## LC-MS polar metabolite profile of mouse Nf1/p53-deleted MPNST cell lines

CRISPR-Cas9 adenovirus delivered to the sciatic nerve of wild-type mice disrupted Nf1 and Trp53 and produced malignant peripheral nerve sheath tumors. Cell lines derived from these tumors were grown in serum-containing DMEM. Polar metabolites were measured by targeted HILIC LC-MS with polarity switching.

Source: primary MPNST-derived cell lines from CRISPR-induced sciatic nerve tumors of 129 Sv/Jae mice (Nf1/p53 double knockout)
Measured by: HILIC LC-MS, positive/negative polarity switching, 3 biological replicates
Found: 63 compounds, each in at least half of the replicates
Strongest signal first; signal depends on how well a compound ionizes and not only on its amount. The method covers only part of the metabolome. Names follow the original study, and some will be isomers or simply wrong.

Rank	Molecule
1	Creatine
2	Glutathione
3	Phosphocreatine
4	Carnitine
5	Norvaline or Betaine
6	Gluconic acid
7	Pyridoxine
8	Malic acid
9	5'-Methylthioadenosine
10	Acetylcarnitine
11	dGTP or ATP
12	Nicotinamide
13	Urocanic acid
14	Citric acid
15	NAD+
16	AMP
17	CAR 4:0
18	CAR 5:0
19	CAR 3:0
20	Hypotaurine
21	Glutathione disulfide
22	Citrulline
23	trans-4-Hydroxyproline
24	S-Adenosylmethionine
25	UMP
26	Glucose 6-phosphate
27	ADP
28	Xanthine
29	CAR 16:0
30	IMP
31	Ribose 5-phosphate
32	GTP
33	CAR 18:1
34	CDP-choline
35	GDP
36	N-Acetylneuraminic acid
37	Inosine
38	CMP
39	CAR 14:0
40	2-Aminoadipic acid
41	NADH
42	GMP
43	Carnosine
44	NADP+
45	Glucosamine 6-phosphate
46	FAD
47	Allantoin
48	Nicotinic acid
49	3-Hydroxy-3-methylglutaric acid
50	CAR 6:0
51	N-Acetylasparagine
52	Malonic acid
53	6-Phosphogluconic acid
54	Uracil
55	Kynurenine
56	Cytidine
57	Guanosine
58	Dihydroorotic acid
59	CAR 12:0
60	Cystathionine
61	Nicotinamide mononucleotide
62	CAR 10:0
63	Isopentenyl pyrophosphate

Creatine dominates the list, and phosphocreatine is also high, pointing to an active creatine kinase energy buffer in these cells. Reduced glutathione clearly exceeds its disulfide form, and a series of short- and long-chain acylcarnitines is detected. Some names cover isomers that this method cannot tell apart, such as norvaline and betaine, or dGTP and ATP.